## oxoglutarate dehydrogenase-like (OGDHL), Equus caballus

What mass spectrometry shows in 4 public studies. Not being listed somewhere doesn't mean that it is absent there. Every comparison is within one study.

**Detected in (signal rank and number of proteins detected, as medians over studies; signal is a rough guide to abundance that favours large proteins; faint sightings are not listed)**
right ventricle; #460 of 4600 (1 study)
left ventricle; #440 of 3600 (2 studies, 430 to 460)
left atrium; #700 of 3100 (3 studies, 560 to 1100)
right atrium; #900 of 3900 (2 studies, 870 to 930)
myofibroblasts; #2100 of 3200 (1 study)